**Escherichia coli ymcF (Protein YmcF)**

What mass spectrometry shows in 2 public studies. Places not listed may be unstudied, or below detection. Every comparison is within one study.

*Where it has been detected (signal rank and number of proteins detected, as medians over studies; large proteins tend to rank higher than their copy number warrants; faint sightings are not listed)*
- biofilm [no. 1700 of 2500 (1 study)]

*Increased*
- Escherichia coli K-12 cells growing in LB; 45 min outgrowth vs stationary phase (0 min): quantified only in 45 min (n=2)
- Escherichia coli K-12 cells growing in LB; 90 min outgrowth vs stationary phase (0 min): quantified only in 90 min (n=2)
- Escherichia coli K-12 cells growing in LB; 15 min outgrowth vs stationary phase (0 min): quantified only in 15 min (n=2)